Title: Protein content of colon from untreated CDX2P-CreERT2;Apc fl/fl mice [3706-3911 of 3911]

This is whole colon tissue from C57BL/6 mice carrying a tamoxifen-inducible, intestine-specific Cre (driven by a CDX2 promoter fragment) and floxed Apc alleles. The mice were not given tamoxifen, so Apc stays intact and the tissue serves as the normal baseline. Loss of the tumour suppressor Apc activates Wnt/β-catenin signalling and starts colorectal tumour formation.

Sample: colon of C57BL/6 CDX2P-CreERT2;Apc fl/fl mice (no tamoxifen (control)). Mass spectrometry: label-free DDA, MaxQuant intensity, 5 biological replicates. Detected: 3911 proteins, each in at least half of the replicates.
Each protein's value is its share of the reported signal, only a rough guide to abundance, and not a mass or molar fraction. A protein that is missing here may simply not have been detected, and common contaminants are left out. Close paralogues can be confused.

tRNA (guanine(37)-N(1))-methyltransferase (Trmt5): 1.1 ppm, found in 3 of 5; Presenilin-associated rhomboid-like protein, mitochondrial (Parl): 1.1 ppm, found in 3 of 5; Nucleoporin NUP188 (Nup188): 1.1 ppm; Testis-expressed protein 10 (Tex10): 1.1 ppm, found in 4 of 5; DNA ligase 3 (Lig3): 1.1 ppm; Ribonuclease H2 subunit A (Rnaseh2a): 1.1 ppm, found in 3 of 5; Regulating synaptic membrane exocytosis protein 1 (Rims1): 1.1 ppm, found in 3 of 5; Quinone oxidoreductase-like protein 2 (Cryzl2): 1.1 ppm; Retinol dehydrogenase 14 (Rdh14): 1.1 ppm, found in 4 of 5; Phosphoserine phosphatase (Psph): 1.1 ppm, found in 3 of 5; Condensin complex subunit 2 (Ncaph): 1.1 ppm, found in 4 of 5; Espin (Espn): 1.1 ppm, found in 3 of 5; Armadillo-like helical domain-containing protein 3 (Armh3): 1.1 ppm, found in 4 of 5; Mitochondrial nicotinamide adenine dinucleotide transporter SLC25A51 (Slc25a51): 1 ppm; Multidrug resistance-associated protein 1 (Abcc1): 1 ppm; Signal transducer and activator of transcription 2 (Stat2): 1 ppm, found in 4 of 5; ADP-ribosylation factor 2 (Arf2): 1 ppm, found in 3 of 5; Protein-associating with the carboxyl-terminal domain of ezrin (Scyl3): 1 ppm; Unconventional myosin-IXb (Myo9b): 1 ppm; Arf-GAP domain and FG repeat-containing protein 2 (Agfg2): 1 ppm, found in 4 of 5; Lariat debranching enzyme (Dbr1): 1 ppm, found in 3 of 5; Cullin-4B (Cul4b): 1 ppm, found in 3 of 5; Proteasome assembly chaperone 2 (Psmg2): 1 ppm, found in 4 of 5; Something about silencing protein 10 (Utp3): 1 ppm, found in 4 of 5.
17S U2 SnRNP complex component HTATSF1 (Htatsf1): 0.99 ppm, found in 3 of 5; Solute carrier family 35 member B1 (Slc35b1): 0.98 ppm, found in 3 of 5; Golgi pH regulator (Gpr89): 0.98 ppm, found in 3 of 5; Pigment epithelium-derived factor (Serpinf1): 0.98 ppm; ATP-dependent RNA helicase DHX30 (Dhx30): 0.97 ppm; Mucin-4 (Muc4): 0.97 ppm, found in 3 of 5; Cytotoxic granule associated RNA binding protein TIA1 (Tia1): 0.96 ppm, found in 4 of 5; Filamin A-interacting protein 1-like (Filip1l): 0.94 ppm, found in 4 of 5; NLR family CARD domain-containing protein 4 (Nlrc4): 0.94 ppm; N-acetylated-alpha-linked acidic dipeptidase 2 (Naalad2): 0.93 ppm, found in 3 of 5; Ethanolaminephosphotransferase 1 (Selenoi): 0.93 ppm; Transducin beta-like protein 3 (Tbl3): 0.92 ppm; tRNA (adenine(58)-N(1))-methyltransferase non-catalytic subunit TRM6 (Trmt6): 0.92 ppm; Long-chain fatty acid transport protein 2 (Slc27a2): 0.92 ppm; Protein SAAL1 (Saal1): 0.92 ppm; Serine/threonine-protein phosphatase 2A 65 kDa regulatory subunit A beta isoform (Ppp2r1b): 0.91 ppm; UBX domain-containing protein 4 (Ubxn4): 0.91 ppm, found in 4 of 5; Protein unc-13 homolog D (Unc13d): 0.91 ppm, found in 4 of 5; E3 ubiquitin-protein ligase HECTD1 (Hectd1): 0.91 ppm; Cleavage stimulation factor subunit 3 (Cstf3): 0.9 ppm, found in 3 of 5; Uridine diphosphate glucose pyrophosphatase NUDT14 (Nudt14): 0.9 ppm, found in 4 of 5; Epithelial splicing regulatory protein 2 (Esrp2): 0.9 ppm; Gasdermin-A (Gsdma): 0.89 ppm, found in 3 of 5; Cilia- and flagella-associated protein 20 (Cfap20): 0.88 ppm.
Methyl-CpG-binding domain protein 3 (Mbd3): 0.88 ppm; N-fatty-acyl-amino acid synthase/hydrolase PM20D1 (Pm20d1): 0.88 ppm, found in 3 of 5; Golgi SNAP receptor complex member 1 (Gosr1): 0.88 ppm, found in 4 of 5; A-kinase anchor protein 9 (Akap9): 0.88 ppm, found in 4 of 5; Glycylpeptide N-tetradecanoyltransferase 2 (Nmt2): 0.88 ppm, found in 3 of 5; DnaJ homolog subfamily A member 4 (Dnaja4): 0.87 ppm; Myomegalin (Pde4dip): 0.86 ppm; Signal transducing adapter molecule 2 (Stam2): 0.86 ppm, found in 3 of 5; CapZ-interacting protein (Rcsd1): 0.85 ppm, found in 4 of 5; FHF complex subunit HOOK interacting protein 2A (Fhip2a): 0.85 ppm, found in 3 of 5; Cysteine protease ATG4B (Atg4b): 0.84 ppm, found in 4 of 5; FAST kinase domain-containing protein 5, mitochondrial (Fastkd5): 0.84 ppm, found in 3 of 5; Ubiquitin conjugation factor E4 B (Ube4b): 0.83 ppm; Interferon regulatory factor 6 (Irf6): 0.82 ppm; Haloacid dehalogenase-like hydrolase domain-containing 5 (Hdhd5): 0.82 ppm, found in 4 of 5; Zinc finger CCCH domain-containing protein 18 (Zc3h18): 0.82 ppm, found in 3 of 5; Rab15 effector protein (Rep15): 0.82 ppm, found in 3 of 5; Toll-like receptor 3 (Tlr3): 0.81 ppm, found in 4 of 5; Saccharopine dehydrogenase-like oxidoreductase (Sccpdh): 0.81 ppm, found in 4 of 5; Stimulator of interferon genes protein (Sting1): 0.8 ppm, found in 3 of 5; Collagen alpha-2(IV) chain (Col4a2): 0.8 ppm, found in 3 of 5; La-related protein 7 (Larp7): 0.8 ppm, found in 3 of 5; DnaJ homolog subfamily C member 17 (Dnajc17): 0.8 ppm; Tyrosine-protein phosphatase non-receptor type 23 (Ptpn23): 0.8 ppm.
Erlin-1 (Erlin1): 0.8 ppm, found in 3 of 5; S1 RNA-binding domain-containing protein 1 (Srbd1): 0.8 ppm, found in 4 of 5; Protein-glucosylgalactosylhydroxylysine glucosidase (Pgghg): 0.79 ppm; Charged multivesicular body protein 7 (Chmp7): 0.79 ppm; Cytochrome P450 2D26 (Cyp2d26): 0.79 ppm, found in 3 of 5; Myotilin (Myot): 0.78 ppm, found in 3 of 5; AT-rich interactive domain-containing protein 1A (Arid1a): 0.78 ppm, found in 3 of 5; Cyclin-T1 (Ccnt1): 0.77 ppm, found in 4 of 5; U3 small nucleolar RNA-associated protein 15 homolog (Utp15): 0.77 ppm, found in 3 of 5; Phosphoenolpyruvate carboxykinase, cytosolic [GTP] (Pck1): 0.76 ppm, found in 3 of 5; Protein angel homolog 2 (Angel2): 0.76 ppm, found in 3 of 5; NEDD4-like E3 ubiquitin-protein ligase WWP2 (Wwp2): 0.75 ppm, found in 4 of 5; U3 small nucleolar RNA-interacting protein 2 (Rrp9): 0.75 ppm; Endosome/lysosome-associated apoptosis and autophagy regulator 1 (Elapor1): 0.74 ppm, found in 3 of 5; Exportin-4 (Xpo4): 0.74 ppm, found in 4 of 5; SLIT-ROBO Rho GTPase-activating protein 2 (Srgap2/Srgap1): 0.74 ppm; Double-strand break repair protein MRE11 (Mre11): 0.73 ppm; Cytochrome P450 4B1 (Cyp4b1): 0.73 ppm, found in 4 of 5; Thrombospondin-1 (Thbs1): 0.72 ppm, found in 4 of 5; Tripartite motif-containing protein 3 (Trim3): 0.72 ppm; Hepatoma-derived growth factor-related protein 2 (Hdgfl2): 0.72 ppm, found in 3 of 5; Ubiquitin carboxyl-terminal hydrolase 19 (Usp19): 0.71 ppm, found in 4 of 5; DENN domain-containing protein 2D (Dennd2d): 0.71 ppm, found in 3 of 5; Beta-parvin (Parvb): 0.71 ppm.
Vacuolar protein sorting-associated protein 33A (Vps33a): 0.7 ppm; ADP-ribosylation factor GTPase-activating protein 1 (Arfgap1): 0.7 ppm, found in 4 of 5; Alpha-1,6-mannosylglycoprotein 6-beta-N-acetylglucosaminyltransferase A (Mgat5): 0.69 ppm, found in 3 of 5; Serine/threonine-protein kinase/endoribonuclease IRE2 (Ern2): 0.69 ppm, found in 4 of 5; Tyrosine-protein phosphatase non-receptor type 12 (Ptpn12): 0.69 ppm, found in 4 of 5; Tetratricopeptide repeat protein 7A (Ttc7a): 0.68 ppm; Potassium voltage-gated channel subfamily KQT member 1 (Kcnq1): 0.67 ppm, found in 4 of 5; Protein KTI12 homolog (Kti12): 0.66 ppm, found in 3 of 5; Dedicator of cytokinesis protein 8 (Dock8): 0.66 ppm; MAGUK p55 subfamily member 7 (Mpp7): 0.65 ppm, found in 4 of 5; Mast cell protease 2 (Mcpt2): 0.64 ppm, found in 3 of 5; PHD finger protein 6 (Phf6): 0.63 ppm, found in 4 of 5; Protein LLP homolog (Llph): 0.62 ppm; Death-inducer obliterator 1 (Dido1): 0.62 ppm; Prolyl 3-hydroxylase OGFOD1 (Ogfod1): 0.61 ppm; RNA-binding protein 15 (Rbm15): 0.6 ppm; WASH complex subunit 5 (Washc5): 0.59 ppm; Neurobeachin-like protein 2 (Nbeal2): 0.58 ppm, found in 4 of 5; WD repeat- and FYVE domain-containing protein 4 (Wdfy4): 0.58 ppm; Sugar transporter SWEET1 (Slc50a1): 0.57 ppm; Integrator complex subunit 2 (Ints2): 0.57 ppm; Ubiquitin conjugation factor E4 A (Ube4a): 0.55 ppm; Neurofibromin (Nf1): 0.55 ppm; Gamma-parvin (Parvg): 0.54 ppm.
Agrin (Agrn): 0.54 ppm, found in 3 of 5; Lactoperoxidase (Lpo): 0.54 ppm, found in 3 of 5; Protein OS-9 (Os9): 0.54 ppm, found in 3 of 5; Syntaxin-16 (Stx16): 0.54 ppm; Phosphorylase b kinase regulatory subunit beta (Phkb): 0.53 ppm; Myotubularin-related protein 5 (Sbf1): 0.53 ppm, found in 4 of 5; Influenza virus NS1A-binding protein homolog (Ivns1abp): 0.53 ppm, found in 4 of 5; Zinc finger CCCH domain-containing protein 13 (Zc3h13): 0.52 ppm; KICSTOR complex protein SZT2 (Szt2): 0.51 ppm; Ephexin-1 (Ngef): 0.51 ppm; Golgin subfamily A member 3 (Golga3): 0.51 ppm, found in 3 of 5; Thrombospondin-4 (Thbs4): 0.5 ppm, found in 3 of 5; Protein KHNYN (Khnyn): 0.5 ppm; Nucleolar protein 10 (Nol10): 0.5 ppm, found in 3 of 5; Kelch-like ECH-associated protein 1 (Keap1): 0.5 ppm, found in 3 of 5; Exocyst complex component 6B (Exoc6b): 0.48 ppm; Peroxisomal ATPase PEX6 (Pex6): 0.48 ppm, found in 4 of 5; UDP-galactose translocator (Slc35a2): 0.48 ppm; Bromodomain-containing protein 4 (Brd4): 0.47 ppm, found in 3 of 5; Endoplasmic reticulum junction formation protein lunapark (Lnpk): 0.46 ppm; RAD50-interacting protein 1 (Rint1): 0.45 ppm, found in 3 of 5; Corticosteroid-binding globulin (Serpina6): 0.44 ppm, found in 3 of 5; Phosphatidylinositol-3,5-bisphosphate 3-phosphatase MTMR6 (Mtmr6): 0.44 ppm, found in 4 of 5; Ubiquitin carboxyl-terminal hydrolase 24 (Usp24): 0.42 ppm, found in 3 of 5.
Pre-mRNA-splicing regulator WTAP (Wtap): 0.42 ppm, found in 3 of 5; V-type proton ATPase subunit F (Atp6v1f): 0.42 ppm, found in 4 of 5; Pre-mRNA-splicing factor RBM22 (Rbm22): 0.41 ppm, found in 3 of 5; Alpha-catulin (Ctnnal1): 0.41 ppm; Replication protein A 14 kDa subunit (Rpa3): 0.41 ppm, found in 4 of 5; Spermatid perinuclear RNA-binding protein (Strbp): 0.4 ppm, found in 4 of 5; Gamma-2-syntrophin (Sntg2): 0.39 ppm, found in 4 of 5; Protein FAM91A1 (Fam91a1): 0.39 ppm, found in 3 of 5; Striatin-4 (Strn4): 0.38 ppm; EH domain-containing protein 3 (Ehd3): 0.38 ppm, found in 4 of 5; Ankyrin repeat and SAM domain-containing protein 1A (Anks1a): 0.37 ppm, found in 4 of 5; Rho GTPase-activating protein 18 (Arhgap18): 0.36 ppm, found in 3 of 5; Dihydroorotate dehydrogenase (quinone), mitochondrial (Dhodh): 0.34 ppm; CWF19-like protein 1 (Cwf19l1): 0.34 ppm, found in 3 of 5; Mediator of RNA polymerase II transcription subunit 24 (Med24): 0.33 ppm, found in 4 of 5; Cohesin subunit SA-1 (Stag1): 0.32 ppm; Importin subunit alpha-5 (Kpna1): 0.32 ppm, found in 3 of 5; Integrator complex subunit 14 (Ints14): 0.32 ppm, found in 3 of 5; Serine/threonine-protein phosphatase 4 regulatory subunit 3B (Ppp4r3b): 0.31 ppm, found in 4 of 5; Calsequestrin-2 (Casq2): 0.3 ppm, found in 3 of 5; Purine nucleoside phosphorylase LACC1 (Lacc1): 0.28 ppm, found in 3 of 5; HEAT repeat-containing protein 3 (Heatr3): 0.28 ppm, found in 3 of 5; Inhibitor of nuclear factor kappa-B kinase subunit beta (Ikbkb): 0.28 ppm; Magnesium transporter MRS2 homolog, mitochondrial (Mrs2): 0.27 ppm, found in 4 of 5.
U4/U6 small nuclear ribonucleoprotein Prp3 (Prpf3): 0.27 ppm, found in 3 of 5; Negative elongation factor D (Nelfcd): 0.27 ppm; Serine/threonine-protein kinase MRCK gamma (Cdc42bpg): 0.27 ppm, found in 3 of 5; Tyrosine-protein kinase STYK1 (Styk1): 0.26 ppm, found in 3 of 5; All trans-polyprenyl-diphosphate synthase PDSS1 (Pdss1): 0.25 ppm, found in 3 of 5; Vacuolar protein sorting-associated protein 51 homolog (Vps51): 0.25 ppm, found in 4 of 5; C-type mannose receptor 2 (Mrc2): 0.24 ppm, found in 3 of 5; E3 ubiquitin-protein ligase UHRF2 (Uhrf2): 0.24 ppm, found in 4 of 5; Ubiquitin-protein ligase E3B (Ube3b): 0.22 ppm, found in 4 of 5; Tyrosine-protein kinase BTK (Btk): 0.21 ppm, found in 3 of 5; Glutathione hydrolase 6 (Ggt6): 0.21 ppm, found in 3 of 5; Glutamyl-tRNA(Gln) amidotransferase subunit B, mitochondrial (Gatb): 0.21 ppm, found in 3 of 5; Mitochondrial import inner membrane translocase subunit TIM14 (Dnajc19): 0.21 ppm, found in 3 of 5; Vacuolar protein sorting-associated protein 11 homolog (Vps11): 0.21 ppm, found in 4 of 5; Ral GTPase-activating protein subunit alpha-2 (Ralgapa2): 0.21 ppm, found in 4 of 5; Presenilin-1 (Psen1/Psen2): 0.21 ppm, found in 4 of 5; Brefeldin A-inhibited guanine nucleotide-exchange protein 3 (Arfgef3): 0.2 ppm, found in 4 of 5; Atypical kinase COQ8A, mitochondrial (Coq8a): 0.2 ppm, found in 3 of 5; Nitric oxide synthase 1 (Nos1): 0.19 ppm, found in 3 of 5; Splicing regulator ARVCF (Arvcf): 0.18 ppm, found in 4 of 5; 28S rRNA (cytosine-C(5))-methyltransferase (Nsun5): 0.18 ppm, found in 3 of 5; 4-hydroxy-2-oxoglutarate aldolase, mitochondrial (Hoga1): 0.18 ppm, found in 3 of 5; Conserved oligomeric Golgi complex subunit 4 (Cog4): 0.17 ppm; Ribosomal RNA processing protein 1 homolog A (Rrp1): 0.16 ppm, found in 3 of 5.
Nucleolar pre-ribosomal-associated protein 1 (Urb1): 0.15 ppm; Uridine-cytidine kinase 2 (Uck2): 0.14 ppm, found in 3 of 5; Ubiquitin carboxyl-terminal hydrolase 34 (Usp34): 0.14 ppm, found in 3 of 5; Telomere length regulation protein TEL2 homolog (Telo2): 0.14 ppm, found in 3 of 5; Protein-cysteine N-palmitoyltransferase HHAT-like protein (Hhatl): 0.14 ppm, found in 3 of 5; Cyclin-dependent kinase 13 (Cdk13): 0.14 ppm; Mediator of DNA damage checkpoint protein 1 (Mdc1): 0.13 ppm, found in 4 of 5; Steryl-sulfatase (Sts): 0.12 ppm, found in 4 of 5; Serine/threonine-protein kinase 11-interacting protein (Stk11ip): 0.12 ppm, found in 3 of 5; Protein phosphatase Slingshot homolog 3 (Ssh3): 0.098 ppm, found in 3 of 5; Protein ecdysoneless homolog (Ecd): 0.097 ppm, found in 3 of 5; Deoxyhypusine synthase (Dhps): 0.084 ppm, found in 3 of 5; Transmembrane protein 135 (Tmem135): 0.08 ppm, found in 3 of 5; Serine protease inhibitor A3N (Serpina3n): 0.066 ppm, found in 3 of 5.